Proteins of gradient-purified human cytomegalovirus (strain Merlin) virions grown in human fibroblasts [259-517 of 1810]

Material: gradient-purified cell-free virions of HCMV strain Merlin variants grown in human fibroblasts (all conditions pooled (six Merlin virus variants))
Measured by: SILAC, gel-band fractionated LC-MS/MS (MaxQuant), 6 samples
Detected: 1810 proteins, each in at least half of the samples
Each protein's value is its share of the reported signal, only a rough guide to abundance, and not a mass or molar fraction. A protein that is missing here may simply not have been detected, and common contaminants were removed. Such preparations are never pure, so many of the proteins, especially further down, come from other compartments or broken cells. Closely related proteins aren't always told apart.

Gene	Protein	Matched species	Abundance (ppm)	Detected in	Known location
OCRL	Inositol polyphosphate 5-phosphatase OCRL	Homo sapiens	170	6/6	cytoplasmic vesicle and phagosome membrane
EPRS1	Bifunctional glutamate/proline--tRNA ligase	Homo sapiens	170	6/6	cytoplasm and cytosol
DHCR7	7-dehydrocholesterol reductase	Homo sapiens	170	6/6	endoplasmic reticulum
COPB2	Coatomer subunit beta'	Homo sapiens	170	6/6	cytoplasm and cytosol
RPL21	Large ribosomal subunit protein eL21	Homo sapiens	170	5/6	cytoplasm and cytosol
NEC2	Nuclear egress protein 2	Human cytomegalovirus	170	6/6	host nucleus inner membrane
EHD2	EH domain-containing protein 2	Homo sapiens	170	6/6	cell membrane and membrane
RAP1B/RAP1BL	Ras-related protein Rap-1b	Homo sapiens	170	6/6	cell membrane and cytoplasm
RPL18A	Large ribosomal subunit protein eL20	Homo sapiens	160	6/6	cytoplasm
RPL27A	Large ribosomal subunit protein uL15	Homo sapiens	160	6/6	cytoplasm
RPS5	Small ribosomal subunit protein uS7	Homo sapiens	160	5/6	cytoplasm and nucleus
MTHFD1	C-1-tetrahydrofolate synthase, cytoplasmic	Homo sapiens	160	5/6	cytoplasm
MYADM	Myeloid-associated differentiation marker	Homo sapiens	160	6/6	membrane
TUFM	Elongation factor Tu, mitochondrial	Homo sapiens	160	5/6	mitochondrion
RPL23	Large ribosomal subunit protein uL14	Homo sapiens	160	6/6	cytoplasm
PPP2CA/PPP2CB	Serine/threonine-protein phosphatase 2A catalytic subunit alpha isoform	Homo sapiens	160	5/6	cytoplasm and nucleus
PSMC2	26S proteasome regulatory subunit 7	Homo sapiens	160	6/6	cytoplasm
H2BC13/H2BC9/H2BC15/…	Histone H2B type 1-L	Homo sapiens	150	5/6	nucleus and chromosome
RNH1	Ribonuclease inhibitor	Homo sapiens	150	5/6	cytoplasm and nucleus
RPL6	Large ribosomal subunit protein eL6	Homo sapiens	150	6/6	cytoplasm and cytosol
RPS26/RPS26P11	Small ribosomal subunit protein eS26	Homo sapiens	150	5/6	cytoplasm and cytosol
DCTN1	Dynactin subunit 1	Homo sapiens	150	6/6	cytoplasm and cytoskeleton
PFKP	ATP-dependent 6-phosphofructokinase, platelet type	Homo sapiens	150	6/6	cytoplasm
HM13	Signal peptide peptidase	Homo sapiens	150	5/6	endoplasmic reticulum and membrane
UL146	Chemokine vCXCL1	Human cytomegalovirus	150	5/6	
RPL22	Large ribosomal subunit protein eL22	Homo sapiens	150	6/6	cytoplasm
PGAM1	Phosphoglycerate mutase 1	Homo sapiens	150	5/6	
IARS1	Isoleucine--tRNA ligase, cytoplasmic	Homo sapiens	150	6/6	cytoplasm and cytosol
RPS20	Small ribosomal subunit protein uS10	Homo sapiens	150	5/6	cytoplasm
TKT	Transketolase	Homo sapiens	150	5/6	
CD47	Leukocyte surface antigen CD47	Homo sapiens	150	6/6	cell membrane
BSG	Basigin	Homo sapiens	150	6/6	melanosome and cell membrane
PSMD13	26S proteasome non-ATPase regulatory subunit 13	Homo sapiens	140	5/6	
APMAP	Adipocyte plasma membrane-associated protein	Homo sapiens	140	5/6	membrane
RPL24	Large ribosomal subunit protein eL24	Homo sapiens	140	6/6	cytoplasm
RUVBL2	RuvB-like 2	Homo sapiens	140	5/6	nucleus and nucleoplasm
TPM3	Tropomyosin alpha-3 chain	Homo sapiens	140	6/6	cytoplasm and cytoskeleton
EEF1D	Elongation factor 1-delta	Homo sapiens	140	6/6	nucleus
CSNK2B	Casein kinase II subunit beta	Homo sapiens	140	6/6	nucleus
PPP1CB	Serine/threonine-protein phosphatase PP1-beta catalytic subunit	Homo sapiens	140	5/6	cytoplasm and nucleus
AHNAK	Neuroblast differentiation-associated protein AHNAK	Homo sapiens	140	6/6	nucleus
CDC42	Cell division control protein 42 homolog	Homo sapiens	140	6/6	cell membrane and cytoplasm
MYL12B/MYL12A	Myosin regulatory light chain 12B	Homo sapiens	140	5/6	
AHCY	Adenosylhomocysteinase	Homo sapiens	130	5/6	cytoplasm and melanosome
CAPZB	F-actin-capping protein subunit beta	Homo sapiens	130	5/6	cytoplasm and cytoskeleton
LASP1	LIM and SH3 domain protein 1	Homo sapiens	130	6/6	cytoplasm and cell cortex
RPL12	Large ribosomal subunit protein uL11	Homo sapiens	130	5/6	cytoplasm
SOD2	Superoxide dismutase [Mn], mitochondrial	Homo sapiens	130	3/6	mitochondrion
CAPZA1	F-actin-capping protein subunit alpha-1	Homo sapiens	130	5/6	cytoplasm and cytoskeleton
AARS1	Alanine--tRNA ligase, cytoplasmic	Homo sapiens	130	6/6	cytoplasm and nucleus
SEPTIN7	Septin-7	Homo sapiens	130	6/6	cytoplasm and chromosome
CBR1	Carbonyl reductase [NADPH] 1	Homo sapiens	130	5/6	cytoplasm
CAVIN1	Caveolae-associated protein 1	Homo sapiens	130	6/6	membrane and caveola
HNRNPH1	Heterogeneous nuclear ribonucleoprotein H	Homo sapiens	130	6/6	nucleus and nucleoplasm
US20	Membrane protein US20	Human cytomegalovirus	130	6/6	host membrane
ATP1B3	Sodium/potassium-transporting ATPase subunit beta-3	Homo sapiens	130	5/6	apical cell membrane and basolateral cell membrane
RPL8	Large ribosomal subunit protein uL2	Homo sapiens	130	5/6	cytoplasm
ANXA4	Annexin A4	Homo sapiens	130	6/6	zymogen granule membrane
EIF3L	Eukaryotic translation initiation factor 3 subunit L	Homo sapiens	120	6/6	cytoplasm
CD81	CD81 antigen	Homo sapiens	120	6/6	cell membrane and basolateral cell membrane
RAC1/RAC3	Ras-related C3 botulinum toxin substrate 1	Homo sapiens	120	5/6	cell membrane and melanosome
EIF3A	Eukaryotic translation initiation factor 3 subunit A	Homo sapiens	120	6/6	cytoplasm
TXNDC5	Thioredoxin domain-containing protein 5	Homo sapiens	120	5/6	endoplasmic reticulum
TMED10	Transmembrane emp24 domain-containing protein 10	Homo sapiens	120	5/6	endoplasmic reticulum and Golgi
PRDX4	Peroxiredoxin-4	Homo sapiens	120	5/6	cytoplasm and endoplasmic reticulum
PSMD6	26S proteasome non-ATPase regulatory subunit 6	Homo sapiens	120	5/6	
ARPC1B	Actin-related protein 2/3 complex subunit 1B	Homo sapiens	120	6/6	cytoplasm and cytoskeleton
HLA-A	HLA class I histocompatibility antigen, A alpha chain	Homo sapiens	120	6/6	cell membrane and endoplasmic reticulum
NNT	NAD(P) transhydrogenase, mitochondrial	Homo sapiens	120	5/6	mitochondrion
CD44	CD44 antigen	Homo sapiens	120	6/6	cell membrane and cell projection
RUVBL1	RuvB-like 1	Homo sapiens	120	6/6	nucleus and nucleoplasm
ATP5PO	ATP synthase peripheral stalk subunit OSCP, mitochondrial	Homo sapiens	120	5/6	mitochondrion
CORO1C	Coronin-1C	Homo sapiens	120	5/6	cell membrane and cell projection
AP2A1	AP-2 complex subunit alpha-1	Homo sapiens	120	5/6	cell membrane and membrane
CAV1	Caveolin-1	Homo sapiens	120	5/6	Golgi and cell membrane
TUBB3	Tubulin beta-3 chain	Homo sapiens	120	6/6	cytoplasm and cytoskeleton
TUBB6	Tubulin beta-6 chain	Homo sapiens	110	6/6	cytoplasm and cytoskeleton
UPF1	Regulator of nonsense transcripts 1	Homo sapiens	110	6/6	cytoplasm and p-body
PSMD11	26S proteasome non-ATPase regulatory subunit 11	Homo sapiens	110	5/6	nucleus and cytoplasm
LRPPRC	Leucine-rich PPR motif-containing protein, mitochondrial	Homo sapiens	110	6/6	mitochondrion and nucleus
RPS14	Small ribosomal subunit protein uS11	Homo sapiens	110	6/6	cytoplasm and nucleus
NME2/NME2P1	Nucleoside diphosphate kinase B	Homo sapiens	110	5/6	cytoplasm and cell projection
ARHGDIA	Rho GDP-dissociation inhibitor 1	Homo sapiens	110	5/6	cytoplasm
ACSL3	Fatty acid CoA ligase Acsl3	Homo sapiens	110	6/6	mitochondrion and peroxisome
HSPA4	Heat shock 70 kDa protein 4	Homo sapiens	110	6/6	cytoplasm
FHL1	Four and a half LIM domains protein 1	Homo sapiens	110	6/6	cytoplasm and nucleus
PRDX2	Peroxiredoxin-2	Homo sapiens	110	6/6	cytoplasm
UL130	Envelope glycoprotein UL130	Human cytomegalovirus	110	3/6	virion membrane
LARS1	Leucine--tRNA ligase, cytoplasmic	Homo sapiens	110	5/6	cytoplasm
PSMD1	26S proteasome non-ATPase regulatory subunit 1	Homo sapiens	110	5/6	
CSPG4	Chondroitin sulfate proteoglycan 4	Homo sapiens	110	6/6	cell membrane and apical cell membrane
TARS1	Threonine--tRNA ligase 1, cytoplasmic	Homo sapiens	110	6/6	cytoplasm
HADHA	Trifunctional enzyme subunit alpha, mitochondrial	Homo sapiens	110	5/6	mitochondrion
COL6A2	Collagen alpha-2(VI) chain	Homo sapiens	110	4/6	secreted and extracellular space
UL112/UL113	Early phosphoprotein p84	Human cytomegalovirus	110	6/6	host nucleus and virion
MAPRE1	Microtubule-associated protein RP/EB family member 1	Homo sapiens	100	6/6	cytoplasm and cytoskeleton
SEPTIN11	Septin-11	Homo sapiens	100	6/6	cytoplasm and cytoskeleton
PTBP1	Polypyrimidine tract-binding protein 1	Homo sapiens	100	5/6	nucleus
TMED9	Transmembrane emp24 domain-containing protein 9	Homo sapiens	100	5/6	endoplasmic reticulum and Golgi
ANXA11	Annexin A11	Homo sapiens	100	6/6	cytoplasm and melanosome
RPS25	Small ribosomal subunit protein eS25	Homo sapiens	100	5/6	cytoplasm
ARPC4	Actin-related protein 2/3 complex subunit 4	Homo sapiens	100	5/6	cytoplasm and cytoskeleton
ICAM1	Intercellular adhesion molecule 1	Homo sapiens	100	6/6	membrane
CD9	CD9 antigen	Homo sapiens	100	6/6	cell membrane and membrane
CRIP2	Cysteine-rich protein 2	Homo sapiens	100	5/6	
EIF5A/EIF5AL1	Eukaryotic translation initiation factor 5A-1	Homo sapiens	100	5/6	cytoplasm and nucleus
CSNK2A2	Casein kinase II subunit alpha'	Homo sapiens	100	5/6	nucleus and cytoplasm
ACTR2	Actin-related protein 2	Homo sapiens	100	5/6	cytoplasm and cytoskeleton
RPS23	Small ribosomal subunit protein uS12	Homo sapiens	100	5/6	cytoplasm and cytosol
STAT1	Signal transducer and activator of transcription 1-alpha/beta	Homo sapiens	100	5/6	cytoplasm and nucleus
CD63	CD63 antigen	Homo sapiens	100	6/6	cell membrane and lysosome
LAMP1	Lysosome-associated membrane glycoprotein 1	Homo sapiens	100	6/6	lysosome and endosome membrane
SLC1A5	Neutral amino acid transporter B(0)	Homo sapiens	100	6/6	cell membrane and melanosome
TUBB2B	Tubulin beta-2B chain	Homo sapiens	100	6/6	cytoplasm and cytoskeleton
HNRNPU	Heterogeneous nuclear ribonucleoprotein U	Homo sapiens	98	6/6	nucleus and chromosome
SURF4	Surfeit locus protein 4	Homo sapiens	98	5/6	endoplasmic reticulum and Golgi
FLNB	Filamin-B	Homo sapiens	97	6/6	cytoplasm and cell cortex
P3H1	Prolyl 3-hydroxylase 1	Homo sapiens	97	6/6	endoplasmic reticulum and secreted
RPL27	Large ribosomal subunit protein eL27	Homo sapiens	97	5/6	cytoplasm and cytosol
PSMC1	26S proteasome regulatory subunit 4	Homo sapiens	97	6/6	cytoplasm and nucleus
RPL32	Large ribosomal subunit protein eL32	Homo sapiens	97	5/6	cytoplasm
ESYT1	Extended synaptotagmin-1	Homo sapiens	96	6/6	endoplasmic reticulum and cell membrane
DNAJB1	DnaJ homolog subfamily B member 1	Homo sapiens	93	6/6	cytoplasm and nucleus
HADHB	Trifunctional enzyme subunit beta, mitochondrial	Homo sapiens	93	5/6	mitochondrion and endoplasmic reticulum
ATIC	Bifunctional purine biosynthesis protein ATIC	Homo sapiens	93	5/6	cytoplasm and cytosol
RRAS	Ras-related protein R-Ras	Homo sapiens	92	5/6	cell membrane
RHOG	Rho-related GTP-binding protein RhoG	Homo sapiens	92	6/6	cell membrane
RPL35	Large ribosomal subunit protein uL29	Homo sapiens	91	5/6	cytoplasm
IPO7	Importin-7	Homo sapiens	90	5/6	cytoplasm and nucleus
NAPA	Alpha-soluble NSF attachment protein	Homo sapiens	89	5/6	cell membrane
SLC7A5	Large neutral amino acids transporter small subunit 1	Homo sapiens	89	6/6	apical cell membrane and cell membrane
MYO1B	Unconventional myosin-Ib	Homo sapiens	89	6/6	
VARS1	Valine--tRNA ligase	Homo sapiens	89	6/6	
ARPC2	Actin-related protein 2/3 complex subunit 2	Homo sapiens	89	5/6	cytoplasm and cytoskeleton
CAND1	Cullin-associated NEDD8-dissociated protein 1	Homo sapiens	89	5/6	cytoplasm and nucleus
DAD1	Dolichyl-diphosphooligosaccharide--protein glycosyltransferase subunit DAD1	Homo sapiens	89	6/6	endoplasmic reticulum
RPL10A	Large ribosomal subunit protein uL1	Homo sapiens	89	6/6	cytoplasm
TUBA1C	Tubulin alpha-1C chain	Homo sapiens	88	5/6	cytoplasm and cytoskeleton
RTCB	RNA-splicing ligase RtcB homolog	Homo sapiens	88	5/6	nucleus and cytoplasm
SEPTIN9	Septin-9	Homo sapiens	88	6/6	cytoplasm and cytoskeleton
MBOAT7	Membrane-bound acylglycerophosphatidylinositol O-acyltransferase MBOAT7	Homo sapiens	86	5/6	endoplasmic reticulum
GCN1	Stalled ribosome sensor GCN1	Homo sapiens	86	6/6	cytoplasm
EIF3E	Eukaryotic translation initiation factor 3 subunit E	Homo sapiens	85	5/6	cytoplasm and nucleus
HLA-B	HLA class I histocompatibility antigen, B alpha chain	Homo sapiens	85	5/6	cell membrane and endoplasmic reticulum
ARL6IP5	PRA1 family protein 3	Homo sapiens	85	6/6	endoplasmic reticulum and cell membrane
UQCRC1	Cytochrome b-c1 complex subunit 1, mitochondrial	Homo sapiens	84	5/6	mitochondrion
ANXA7	Annexin A7	Homo sapiens	83	6/6	
RPS15A	Small ribosomal subunit protein uS8	Homo sapiens	83	5/6	cytoplasm and nucleus
RPS27	Small ribosomal subunit protein eS27	Homo sapiens	83	6/6	cytoplasm and nucleus
UL41A	Protein UL41A	Human cytomegalovirus	83	5/6	virion membrane
NQO1	NAD(P)H dehydrogenase [quinone] 1	Homo sapiens	83	5/6	cytoplasm and cytosol
CAD	Multifunctional protein CAD	Homo sapiens	82	6/6	cytoplasm and nucleus
TNPO1	Transportin-1	Homo sapiens	82	5/6	cytoplasm and nucleus
ERP29	Endoplasmic reticulum resident protein 29	Homo sapiens	82	5/6	endoplasmic reticulum and melanosome
UQCRC2	Cytochrome b-c1 complex subunit 2, mitochondrial	Homo sapiens	82	5/6	mitochondrion
RPL17	Large ribosomal subunit protein uL22	Homo sapiens	82	5/6	cytoplasm
RAB10	Ras-related protein Rab-10	Homo sapiens	81	6/6	cytoplasmic vesicle membrane and Golgi
SEC31A	Protein transport protein Sec31A	Homo sapiens	81	6/6	cytoplasm and cytoplasmic vesicle
GPI	Glucose-6-phosphate isomerase	Homo sapiens	81	5/6	cytoplasm and secreted
TRM3	Tripartite terminase subunit 3	Human cytomegalovirus	81	6/6	host nucleus
CAMK2D	Calcium/calmodulin-dependent protein kinase type II subunit delta	Homo sapiens	80	6/6	cell membrane and sarcolemma
DHX9	ATP-dependent RNA helicase A	Homo sapiens	80	6/6	nucleus and nucleoplasm
SARS1	Serine--tRNA ligase, cytoplasmic	Homo sapiens	80	6/6	cytoplasm and nucleus
UL34	Transcriptional regulator UL34	Human cytomegalovirus	79	6/6	host nucleus
RPS7	Small ribosomal subunit protein eS7	Homo sapiens	79	5/6	cytoplasm and cytoskeleton
EIF2S3/EIF2S3B	Eukaryotic translation initiation factor 2 subunit 3	Homo sapiens	79	6/6	cytoplasm and cytosol
RAB6A	Ras-related protein Rab-6A	Homo sapiens	79	5/6	Golgi and cytoplasmic vesicle
PXDN	Peroxidasin homolog	Homo sapiens	78	5/6	secreted and extracellular space
RPL10	Large ribosomal subunit protein uL16	Homo sapiens	78	6/6	cytoplasm
RARS1	Arginine--tRNA ligase, cytoplasmic	Homo sapiens	78	5/6	cytoplasm and cytosol
ETFA	Electron transfer flavoprotein subunit alpha, mitochondrial	Homo sapiens	78	4/6	mitochondrion
EZR	Ezrin	Homo sapiens	78	6/6	apical cell membrane and cell projection
STX7	Syntaxin-7	Homo sapiens	78	6/6	early endosome membrane
SAR1A	Small COPII coat GTPase SAR1A	Homo sapiens	78	5/6	endoplasmic reticulum and Golgi
NSF	Vesicle-fusing ATPase	Homo sapiens	78	6/6	cytoplasm
RAB13	Ras-related protein Rab-13	Homo sapiens	77	6/6	cell membrane and cytoplasmic vesicle membrane
CAPN1	Calpain-1 catalytic subunit	Homo sapiens	77	6/6	cytoplasm and cell membrane
RAB18	Ras-related protein Rab-18	Homo sapiens	77	5/6	endoplasmic reticulum and Golgi
SERPINE2	Glia-derived nexin	Homo sapiens	77	5/6	secreted and extracellular space
CNP	2',3'-cyclic-nucleotide 3'-phosphodiesterase	Homo sapiens	77	6/6	membrane and melanosome
CD55	Complement decay-accelerating factor	Homo sapiens	76	5/6	cell membrane and secreted
SEC22B	Vesicle-trafficking protein SEC22b	Homo sapiens	76	6/6	endoplasmic reticulum and Golgi
GNB1	Guanine nucleotide-binding protein G(I)/G(S)/G(T) subunit beta-1	Homo sapiens	76	5/6	
ERLIN2	Erlin-2	Homo sapiens	76	6/6	endoplasmic reticulum
UGDH	UDP-glucose 6-dehydrogenase	Homo sapiens	75	5/6	
COPG1	Coatomer subunit gamma-1	Homo sapiens	75	6/6	cytoplasm and Golgi
SHMT2	Serine hydroxymethyltransferase, mitochondrial	Homo sapiens	75	5/6	mitochondrion and cytoplasm
CALU	Calumenin	Homo sapiens	73	5/6	endoplasmic reticulum and Golgi
AP1M1	AP-1 complex subunit mu-1	Homo sapiens	73	5/6	Golgi and cytoplasmic vesicle
MGST3	Glutathione S-transferase 3, mitochondrial	Homo sapiens	73	6/6	mitochondrion
TAGLN	Transgelin	Homo sapiens	72	6/6	cytoplasm
HNRNPA2B1	Heterogeneous nuclear ribonucleoproteins A2/B1	Homo sapiens	72	6/6	nucleus and nucleoplasm
DNMT1	DNA (cytosine-5)-methyltransferase 1	Homo sapiens	72	4/6	nucleus
CAPNS1	Calpain small subunit 1	Homo sapiens	72	6/6	cytoplasm and cell membrane
SSR4	Translocon-associated protein subunit delta	Homo sapiens	72	5/6	endoplasmic reticulum
PSMC6	26S proteasome regulatory subunit 10B	Homo sapiens	72	6/6	cytoplasm and nucleus
CS	Citrate synthase, mitochondrial	Homo sapiens	71	5/6	mitochondrion
UBR4	E3 ubiquitin-protein ligase UBR4	Homo sapiens	71	6/6	cytoplasm and cytoskeleton
SPTAN1	Spectrin alpha chain, non-erythrocytic 1	Homo sapiens	71	6/6	cytoplasm and cytoskeleton
SCP2	Sterol carrier protein 2	Homo sapiens	71	5/6	peroxisome and cytoplasm
ITGA2	Integrin alpha-2	Homo sapiens	71	5/6	membrane
DNAJB11	DnaJ homolog subfamily B member 11	Homo sapiens	71	5/6	endoplasmic reticulum
GLUD1/GLUD2	Glutamate dehydrogenase 1, mitochondrial	Homo sapiens	70	5/6	mitochondrion and endoplasmic reticulum
MARS1	Methionine--tRNA ligase, cytoplasmic	Homo sapiens	70	6/6	cytoplasm and cytosol
GRB2	Growth factor receptor-bound protein 2	Homo sapiens	69	5/6	nucleus and cytoplasm
LPP	Lipoma-preferred partner	Homo sapiens	69	6/6	nucleus and cytoplasm
EIF3C/EIF3CL	Eukaryotic translation initiation factor 3 subunit C	Homo sapiens	69	6/6	cytoplasm
RPL31	Large ribosomal subunit protein eL31	Homo sapiens	69	4/6	cytoplasm
SPTBN1	Spectrin beta chain, non-erythrocytic 1	Homo sapiens	68	6/6	cytoplasm and cytoskeleton
DYNC1I2	Cytoplasmic dynein 1 intermediate chain 2	Homo sapiens	68	6/6	cytoplasm and cytoskeleton
NT5E	5'-nucleotidase	Homo sapiens	68	5/6	cell membrane
EHD4	EH domain-containing protein 4	Homo sapiens	68	6/6	early endosome membrane and recycling endosome membrane
DBN1	Drebrin	Homo sapiens	68	5/6	cytoplasm and cell projection
RAB1A	Ras-related protein Rab-1A	Homo sapiens	68	5/6	Golgi and endoplasmic reticulum
PFN2	Profilin-2	Homo sapiens	67	5/6	cytoplasm and cytoskeleton
PSMD14	26S proteasome non-ATPase regulatory subunit 14	Homo sapiens	67	5/6	
IGF2BP2	Insulin-like growth factor 2 mRNA-binding protein 2	Homo sapiens	67	6/6	nucleus and cytoplasm
GDI2	Rab GDP dissociation inhibitor beta	Homo sapiens	67	5/6	cytoplasm and membrane
PSMD12	26S proteasome non-ATPase regulatory subunit 12	Homo sapiens	67	5/6	
GSTM3	Glutathione S-transferase Mu 3	Homo sapiens	67	5/6	cytoplasm
SLC25A5	ADP/ATP translocase 2	Homo sapiens	66	6/6	mitochondrion and membrane
ABCE1	ATP-binding cassette sub-family E member 1	Homo sapiens	66	5/6	cytoplasm and mitochondrion
PDLIM7	PDZ and LIM domain protein 7	Homo sapiens	66	6/6	cytoplasm and cytoskeleton
RPL28	Large ribosomal subunit protein eL28	Homo sapiens	66	6/6	cytoplasm
CSE1L	Exportin-2	Homo sapiens	66	5/6	cytoplasm and nucleus
YBX1	Y-box-binding protein 1	Homo sapiens	66	5/6	cytoplasm and nucleus
HDLBP	Vigilin	Homo sapiens	66	6/6	cytoplasm and nucleus
COPB1	Coatomer subunit beta	Homo sapiens	65	5/6	cytoplasm and Golgi
OAT	Ornithine aminotransferase, mitochondrial	Homo sapiens	65	4/6	mitochondrion
SEC23A	Protein transport protein Sec23A	Homo sapiens	64	6/6	cytoplasmic vesicle and copii-coated vesicle membrane
ALDH2	Aldehyde dehydrogenase, mitochondrial	Homo sapiens	64	4/6	mitochondrion
SYPL1	Synaptophysin-like protein 1	Homo sapiens	63	5/6	cytoplasmic vesicle membrane and melanosome
DNAJC13	DnaJ homolog subfamily C member 13	Homo sapiens	63	5/6	early endosome and early endosome membrane
RPS19	Small ribosomal subunit protein eS19	Homo sapiens	62	5/6	cytoplasm and nucleus
NNMT	Nicotinamide N-methyltransferase	Homo sapiens	62	5/6	cytoplasm
EIF3I	Eukaryotic translation initiation factor 3 subunit I	Homo sapiens	62	6/6	cytoplasm
PSMD8	26S proteasome non-ATPase regulatory subunit 8	Homo sapiens	62	5/6	
SEC13	Protein SEC13 homolog	Homo sapiens	62	5/6	cytoplasmic vesicle and copii-coated vesicle membrane
PCYOX1	Prenylcysteine oxidase 1	Homo sapiens	61	4/6	lysosome
NOMO2/NOMO3	BOS complex subunit NOMO2	Homo sapiens	61	6/6	endoplasmic reticulum
CYFIP1	Cytoplasmic FMR1-interacting protein 1	Homo sapiens	61	6/6	cytoplasm and perinuclear region
PLOD1	Procollagen-lysine,2-oxoglutarate 5-dioxygenase 1	Homo sapiens	61	6/6	rough endoplasmic reticulum membrane
MDH1	Malate dehydrogenase, cytoplasmic	Homo sapiens	60	5/6	cytoplasm and cytosol
HSPA2	Heat shock-related 70 kDa protein 2	Homo sapiens	60	5/6	cytoplasm and cytoskeleton
ERO1A	ERO1-like protein alpha	Homo sapiens	60	5/6	endoplasmic reticulum and Golgi
OLA1	Obg-like ATPase 1	Homo sapiens	60	6/6	cytoplasm and nucleus
USP9X	Ubiquitin carboxyl-terminal hydrolase 9X	Homo sapiens	60	6/6	cytoplasm and cytosol
EIF4A3	Eukaryotic initiation factor 4A-III	Homo sapiens	60	6/6	nucleus and cytoplasm
DYNLL1/DYNLL2	Dynein light chain 1, cytoplasmic	Homo sapiens	59	5/6	cytoplasm and cytoskeleton
CD59	CD59 glycoprotein	Homo sapiens	59	4/6	cell membrane and secreted
RPS17	Small ribosomal subunit protein eS17	Homo sapiens	59	4/6	cytoplasm and nucleus
TM9SF3	Transmembrane 9 superfamily member 3	Homo sapiens	59	6/6	membrane
PDLIM5	PDZ and LIM domain protein 5	Homo sapiens	58	5/6	postsynaptic density and presynapse
USO1	General vesicular transport factor p115	Homo sapiens	58	6/6	cytoplasm and cytosol
SYNCRIP	Heterogeneous nuclear ribonucleoprotein Q	Homo sapiens	57	5/6	cytoplasm and microsome
TRIM26	Tripartite motif-containing protein 26	Homo sapiens	57	5/6	cytoplasm and nucleus
MON2	Protein MON2 homolog	Homo sapiens	57	6/6	early endosome membrane
ABCD3	ATP-binding cassette sub-family D member 3	Homo sapiens	57	6/6	peroxisome
TSPAN13	Tetraspanin-13	Homo sapiens	57	6/6	membrane